# GLYMA_01G201000 – Large ribosomal subunit protein uL11c, Glycine max

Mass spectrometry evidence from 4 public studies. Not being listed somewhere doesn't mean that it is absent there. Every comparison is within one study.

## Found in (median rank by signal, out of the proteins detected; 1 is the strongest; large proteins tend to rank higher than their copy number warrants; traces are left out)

- leaf; #600 of 1900 (3 studies, 210 to 840)
- alternative protein food; #1400 of 4300 (1 study)

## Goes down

- first trifoliate leaves of soybean (Williams 82) seedlings grown hydroponically | low phosphate vs high phosphate | 2.1× (n=3)